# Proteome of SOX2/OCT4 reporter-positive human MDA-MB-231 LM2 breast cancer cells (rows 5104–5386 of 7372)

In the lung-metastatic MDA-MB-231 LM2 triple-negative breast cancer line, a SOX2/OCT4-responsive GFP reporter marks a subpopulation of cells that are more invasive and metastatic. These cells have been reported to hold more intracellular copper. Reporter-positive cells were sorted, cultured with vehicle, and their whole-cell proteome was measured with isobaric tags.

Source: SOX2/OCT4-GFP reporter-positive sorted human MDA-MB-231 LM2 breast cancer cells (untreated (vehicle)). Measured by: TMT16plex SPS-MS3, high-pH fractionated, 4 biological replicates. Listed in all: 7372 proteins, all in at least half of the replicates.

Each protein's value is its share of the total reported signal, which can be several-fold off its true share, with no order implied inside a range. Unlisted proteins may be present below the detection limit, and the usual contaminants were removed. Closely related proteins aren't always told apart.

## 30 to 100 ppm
A0A384MR07 (Epididymis secretory sperm binding protein); A0A384NPW5 (Epididymis secretory sperm binding protein); ABCA2 (ATP-binding cassette sub-family A member 2); ABCD1 (ATP-binding cassette sub-family D member 1); ABL1 (Tyrosine-protein kinase ABL1); ABT1 (Activator of basal transcription 1, isoform CRA_a); ACTN3 (cDNA, FLJ94117, highly similar to Homo sapiens actinin, alpha 3 (ACTN3), mRNA); AGAP1 (ArfGAP with GTPase domain, ankyrin repeat and PH domain 1); AGAP3 (Centaurin, gamma 3); ALG6 (Dolichyl pyrophosphate Man9GlcNAc2 alpha-1,3-glucosyltransferase).
AMBRA1 (Activating molecule in BECN1-regulated autophagy protein 1); ANKRD54 (Ankyrin repeat domain-containing protein 54); ARHGEF17 (Rho guanine nucleotide exchange factor 17); ARID2 (AT-rich interactive domain-containing protein 2); ARL6IP5 (PRA1 family protein); ATP6V1G1 (V-type proton ATPase subunit G); AXIN1 (Axin 1 isoform 3); B3GALT6 (Beta-1,3-galactosyltransferase 6); B4DKJ9 (cDNA FLJ60639, highly similar to Mps one binder kinase activator-like 2); B7Z444 (cDNA FLJ60653).
B8XCX8 (EPC1/ASXL2b fusion protein); BACH1 (Transcription regulator protein BACH1); BECN1 (Beclin-1); BMPR2 (Bone morphogenetic protein receptor type-2); BORCS5 (BLOC-1-related complex subunit 5); BRD7 (Bromodomain-containing protein 7); BTBD1 (BTB (POZ) domain containing 1, isoform CRA_a); C1D (Nuclear nucleic acid-binding protein C1D); C5orf22 (Uncharacterized protein); C7orf25 (Chromosome 7 open reading frame 25, isoform CRA_b).
CA2 (Epididymis luminal protein 76); CAPN15 (Calpain-15); CARD19 (Caspase recruitment domain-containing protein 19); CASP10 (Caspase 10 apoptosis-related cysteine peptidase isoform 1); CCDC102A (Coiled-coil domain-containing protein 102A); CCDC127 (Coiled-coil domain-containing protein 127); CCDC51 (Mitochondrial potassium channel); CCDC88C (Protein Daple); CCNYL1 (Cyclin-Y-like protein 1); CD82 (Tetraspanin).
CDK8 (Cyclin-dependent kinase 8); CENPM (Centromere protein M); CENPO (Centromere protein O); CENPS (Centromere protein S); CEP192 (Centrosomal protein of 192 kDa); CEP290 (Centrosomal protein of 290 kDa); CEPT1 (Choline/ethanolamine phosphotransferase 1, isoform CRA_b); CFAP20 (Cilia- and flagella-associated protein 20); CFAP36 (Cilia- and flagella-associated protein 36); CHD6 (Chromodomain-helicase-DNA-binding protein 6).
CHIC2 (Cysteine-rich hydrophobic domain-containing protein 2); CHLSN (Protein cholesin); CKAP2L (Cytoskeleton-associated protein 2-like); CLK3 (cDNA FLJ40663 fis, clone THYMU2020289, highly similar to Dual specificity protein kinase CLK3); CLP1 (Polyribonucleotide 5'-hydroxyl-kinase Clp1); CNOT11 (CCR4-NOT transcription complex subunit 11); COA6 (Cytochrome c oxidase assembly factor 6 homolog); COQ5 (2-methoxy-6-polyprenyl-1,4-benzoquinol methylase, mitochondrial); COQ7 (5-demethoxyubiquinone hydroxylase, mitochondrial); CSF3 (Granulocyte-colony stimulating factor).
CYBC1 (Cytochrome b-245 chaperone 1); DCAF6 (DDB1- and CUL4-associated factor 6); DCBLD1 (Discoidin, CUB and LCCL domain-containing protein 1); DDX31 (ATP-dependent DNA helicase DDX31); DUS1L (tRNA-dihydrouridine(16/17) synthase [NAD(P)(+)]-like); ELK1 (ELK1 protein); ELL2 (RNA polymerase II elongation factor ELL2); ENDOG (Mitochondrial endonuclease G); ESCO2 (N-acetyltransferase ESCO2); ETNK1 (Ethanolamine kinase 1).
EXOSC4 (Exosome complex component RRP41); EXTL2 (Exostoses (Multiple)-like 2, isoform CRA_b); F8W031 (DUF3456 domain-containing protein); FAM83D (Chromosome 20 open reading frame 129); FARP1 (FARP1); FARS2 (Phenylalanine--tRNA ligase, mitochondrial); FASTKD5 (FAST kinase domain-containing protein 5, mitochondrial); FDXR (NADPH:adrenodoxin oxidoreductase, mitochondrial); FOXA2 (Hepatocyte nuclear factor 3-beta); FSTL1 (Follistatin-related protein 1).
FURIN (Furin (Paired basic amino acid cleaving enzyme), isoform CRA_a); GALNT4 (Polypeptide N-acetylgalactosaminyltransferase 4); GAN (cDNA FLJ38059 fis, clone CTONG2014946, highly similar to Gigaxonin); GAS2L1 (GAS2-like protein 1); GGPS1 (Geranylgeranyl diphosphate synthase 1, isoform CRA_a); GLA (Alpha-galactosidase A); GNAI1 (Guanine nucleotide-binding protein G(i) subunit alpha-1); GPALPP1 (GPALPP motifs-containing protein 1); GPRASP2 (G-protein coupled receptor-associated sorting protein 2); GPRC5A.
GPRIN1 (G protein-regulated inducer of neurite outgrowth 1); GTF3C2 (General transcription factor 3C polypeptide 2); HDAC7 (Histone deacetylase 7); HDHD2 (Haloacid dehalogenase-like hydrolase domain-containing protein 2); HDHD3 (Haloacid dehalogenase-like hydrolase domain containing 3, isoform CRA_a); HDHD5 (Haloacid dehalogenase-like hydrolase domain-containing 5); HIF1AN (cDNA FLJ60091, highly similar to Hypoxia-inducible factor 1 alpha inhibitor); HIKESHI (Protein Hikeshi); HIRIP3 (cDNA, FLJ92868, highly similar to Homo sapiens HIRA interacting protein 3 (HIRIP3), mRNA); HMGA2 (High mobility group protein HMGI-C).
HMGCL (Hydroxymethylglutaryl-CoA lyase, mitochondrial); HMGCR (3-hydroxy-3-methylglutaryl coenzyme A reductase); HMGXB3 (HMG domain-containing protein 3); HMMR (Hyaluronan mediated motility receptor); HS1BP3 (HCLS1-binding protein 3); HSD17B7 (3-keto-steroid reductase/17-beta-hydroxysteroid dehydrogenase 7); HSP90AA4P (Putative heat shock protein HSP 90-alpha A4); HSP90AB2P (Putative heat shock protein HSP 90-beta 2); HSP90AB6P (Heat shock protein 90Bf); HSPA8 (Heat shock cognate 71 kDa protein).
IDNK (Probable gluconokinase); IMP3 (U3 small nucleolar ribonucleoprotein protein IMP3); ISCA1 (Iron-sulfur cluster assembly 1 homolog, mitochondrial); KCTD5 (BTB/POZ domain-containing protein KCTD5); KIAA1191 (Putative monooxygenase p33MONOX); KLHDC4 (cDNA FLJ13924 fis, clone Y79AA1000540, weakly similar to CELL POLARITY PROTEIN TEA1); LAMA3 (Laminin subunit alpha-3); LAMTOR1 (Ragulator complex protein LAMTOR1); LANCL1 (LANCL1 protein); LOC105372481 (Endogenous retrovirus group K3 member 1).
LTBR (Tumor necrosis factor receptor superfamily member 3); MAFG (HCG1991559, isoform CRA_f); MAP4K2 (Mitogen-activated protein kinase kinase kinase kinase); MAP4K3 (Mitogen-activated protein kinase kinase kinase kinase); MBD4 (Methyl-CpG-binding domain protein 4); METTL16 (RNA N(6)-adenosine-methyltransferase METTL16); MFSD6 (Major facilitator superfamily domain-containing protein 6); MLX (Max-like protein X); MRPL35 (39S ribosomal protein L35, mitochondrial); MRPS17 (HCG1984214, isoform CRA_a).
MSRB2 (Methionine sulfoxide reductase B2, isoform CRA_a); MYLK (Myosin light chain kinase, smooth muscle); MZT2B (Mitotic-spindle organizing protein 2B); NARS2 (Asparaginyl-tRNA synthetase); NDUFB1 (NADH dehydrogenase (Ubiquinone) 1 beta subcomplex, 1, 7kDa, isoform CRA_a); NEK4 (Serine/threonine-protein kinase Nek4); NENF (Neudesin); NGDN (Neuroguidin); NOCT (Nocturnin); NPEPL1 (Probable aminopeptidase NPEPL1).
NRGN (Neurogranin); NRSN2 (Neurensin-2); NUDT16L1 (Tudor-interacting repair regulator protein); NUPL2 (Nucleoporin like 2); ORMDL3 (ORM1-like protein 3); OTUD5 (OTU domain containing 5, isoform CRA_d); P2RX4 (P2X purinoceptor); PAK1 (Non-specific serine/threonine protein kinase); PDCD6 (Programmed cell death protein 6); PDP1 (cDNA FLJ32517 fis, clone SMINT1000117, highly similar to Pyruvate dehydrogenase (lipoamide)-phosphatase 1).
PDXP (Pyridoxal (Pyridoxine, vitamin B6) phosphatase, isoform CRA_a); PFKFB4 (6-phosphofructo-2-kinase/fructose-2,6-bisphosphatase 4); PHF15 (E3 ubiquitin-protein ligase Jade-2); PHF5A (PHD finger protein 5A, isoform CRA_a); PIGG (GPI ethanolamine phosphate transferase 2); PITHD1 (PITH domain-containing protein 1); PITPNC1 (Cytoplasmic phosphatidylinositol transfer protein 1); PKP3 (Plakophilin-3); PLEKHO2 (Pleckstrin homology domain-containing family O member 2); PLPP1 (Phospholipid phosphatase 1).
POC1B; POLR2M (DNA-directed RNA polymerase II subunit GRINL1A); PRKAR2B (cDNA FLJ46798 fis, clone TRACH3031660, highly similar to cAMP-dependent protein kinase type II-beta regulatory subunit); PRR14L (Protein PRR14L); PTS (6-pyruvoyl tetrahydrobiopterin synthase); QPCTL (Glutaminyl-peptide cyclotransferase-like protein); RAB4A (RAB4A, member RAS oncogene family, isoform CRA_b); RBBP9 (Serine hydrolase RBBP9); RBMS2 (RNA-binding motif, single-stranded-interacting protein 2); RBMXL1 (RBM1).
RC3H1 (Roquin-1); RCC1L (RCC1-like G exchanging factor-like protein); RCCD1 (RCC1 domain-containing protein 1); RFX3 (Transcription factor RFX3); RMC1 (Regulator of MON1-CCZ1 complex); RMDN2 (Regulator of microtubule dynamics protein 2); RNF169 (E3 ubiquitin-protein ligase RNF169); RPE (Ribulose-phosphate 3-epimerase); RPF1 (Ribosome production factor 1); RPL37 (Large ribosomal subunit protein eL37).
RPLP1 (Ribosomal protein, large, P1, isoform CRA_a); RPP25L (Ribonuclease P protein subunit p25-like protein); RRAGA (Ras-related GTP-binding protein A); RWDD2A (RWD domain-containing protein); S100A6 (Protein S100-A6); SDC1 (Syndecan-1); SDR39U1 (Epimerase family protein SDR39U1); SECISBP2 (cDNA FLJ54472, highly similar to SECIS-binding protein 2); SERINC1 (Serine incorporator 1); SHISA2 (Protein shisa-2 homolog).
SHPK (Uncharacterized protein); SIRT2 (NAD-dependent protein deacetylase); SLC30A9 (cDNA, FLJ93277, highly similar to Homo sapiens solute carrier family 30 (zinc transporter), member 9(SLC30A9), mRNA); SLC35A1 (CMP-sialic acid transporter); SLC7A6OS (Probable RNA polymerase II nuclear localization protein SLC7A6OS); SNAP47 (Synaptosomal-associated protein 47); SNX21 (Sorting nexin-21); STC1 (Stanniocalcin-1); SUV39H2 (Histone-lysine N-methyltransferase SUV39H2); SYPL1 (Synaptophysin-like protein 1).
TAMM41 (Phosphatidate cytidylyltransferase, mitochondrial); TAPT1 (Transmembrane anterior posterior transformation protein 1 homolog); TBC1D22A (TBC1 domain family member 22A); TBC1D8 (TBC1 domain family member 8); TCEAL1 (Transcription elongation factor A protein-like 1); TCHP (Trichoplein keratin filament-binding protein); TCTN3 (Chromosome 10 open reading frame 61); TEC (Tyrosine-protein kinase Tec); TIA1 (Nucleolysin TIA-1 isoform p40); TMEM181 (Transmembrane protein 181).
TMEM185B (Transmembrane protein 185B); TMEM63A (cDNA FLJ12440 fis, clone NT2RM1000131, highly similar to Homo sapiens transmembrane protein 63A (TMEM63A), mRNA); TMUB2 (Transmembrane and ubiquitin-like domain-containing protein 2); TPD52L1 (Tumor protein D53); TRAM1 (Translocating chain-associated membrane protein); TRPT1 (tRNA 2'-phosphotransferase 1); TTC7B (Tetratricopeptide repeat protein 7B); TTF1 (cDNA FLJ56521, highly similar to Homo sapiens transcription termination factor, RNA polymerase I (TTF1), mRNA); TTYH3 (Protein tweety homolog 3); UBE2J1 (cDNA FLJ52165, highly similar to Ubiquitin-conjugating enzyme E2 J1).
UCHL3 (Ubiquitin carboxyl-terminal hydrolase); UGT8 (2-hydroxyacylsphingosine 1-beta-galactosyltransferase); UPRT; UQCRQ (Cytochrome b-c1 complex subunit 8); USF1 (Upstream stimulatory factor 1); VIMP (Selenoprotein S); VPS13B (Intermembrane lipid transfer protein VPS13B); WDR20 (WD repeat-containing protein 20); WDR7 (WD repeat-containing protein 7); WDR83 (WD repeat domain-containing protein 83).
WDSUB1 (WD repeat, SAM and U-box domain-containing protein 1); WWP1 (NEDD4-like E3 ubiquitin-protein ligase WWP1); YIF1A (Protein YIF1A); ZDHHC6 (Palmitoyltransferase ZDHHC6); ZFYVE21 (Zinc finger FYVE domain-containing protein 21); ZFYVE9 (Zinc finger FYVE domain-containing protein 9); ZHX1 (cDNA FLJ78425, highly similar to Homo sapiens zinc fingers and homeoboxes 1 (ZHX1), mRNA); ZHX3 (Zinc fingers and homeoboxes protein 3); ZNF532 (cDNA FLJ46178 fis, clone TESTI4003944, highly similar to Homo sapiens zinc finger protein 532 (ZNF532), mRNA); ZNF574 (Zinc finger protein 574).
ZNRD2 (Protein ZNRD2).

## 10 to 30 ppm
A0A024R8V0 (Septin 9, isoform CRA_a); ACOT8 (Acyl-coenzyme A thioesterase 8); ADH5P4 (S-(hydroxymethyl)glutathione dehydrogenase); AFAP1L2; APC (Adenomatous polyposis coli protein isoform t); ASXL1 (Polycomb group protein ASXL1); BTD (Biotinidase); CDC42EP3 (Cdc42 effector protein 3); CRY1 (Cryptochrome 1 (Photolyase-like), isoform CRA_a); DAP (cDNA, FLJ92044, highly similar to Homo sapiens death-associated protein (DAP), mRNA); DCUN1D3 (DCN1-like protein 3); DDRGK1 (DDRGK domain-containing protein 1); FBXO28 (F-box protein 28, isoform CRA_a); FBXO45 (F-box/SPRY domain-containing protein 1); FLRT2 (cDNA FLJ32087 fis, clone OCBBF2000467, highly similar to Leucine-rich repeat transmembrane protein FLRT2); GJA1 (Gap junction alpha-1 protein).
HAUS2 (HAUS augmin-like complex subunit 2); IFIT2 (Interferon-induced protein with tetratricopeptide repeats 2); ISCU (Iron-sulfur cluster assembly enzyme ISCU); LOC440258 (Line-1 repeat mRNA with 2 open reading frames); LRP6 (Low-density lipoprotein receptor-related protein); MEA1 (Male-enhanced antigen 1); METTL15 (12S rRNA N(4)-cytidine methyltransferase METTL15); NKAPD1 (Uncharacterized protein NKAPD1); NR1H2 (Liver X nuclear receptor beta); NRDE2 (Nuclear exosome regulator NRDE2); NTMT1 (Chromosome 9 open reading frame 32, isoform CRA_a); PPT2-EGFL8 (cDNA FLJ78536, highly similar to Homo sapiens inactive palmitoyl-protein thioesterase-2i (PPT2) mRNA); PUS7L (Pseudouridylate synthase PUS7L); RABAC1 (PRA1 family protein); RARS2 (Probable arginine--tRNA ligase, mitochondrial); REPIN1 (cDNA FLJ77771, highly similar to Homo sapiens replication initiator 1, mRNA).
RPF2 (Ribosome production factor 2 homolog); RTN4IP1 (NAD(P)H oxidoreductase RTN4IP1, mitochondrial); STARD7 (StAR-related lipid transfer protein 7, mitochondrial); TIPIN (TIMELESS-interacting protein); TRIM37 (E3 ubiquitin-protein ligase TRIM37); TTC7A (Tetratricopeptide repeat domain 7A, isoform CRA_a); UBTD2 (Ubiquitin domain-containing protein 2); USP40 (Ubiquitin carboxyl-terminal hydrolase 40); WIPI1 (cDNA FLJ57645, highly similar to WD repeat domain phosphoinositide-interacting protein 1); XYLB (Xylulose kinase).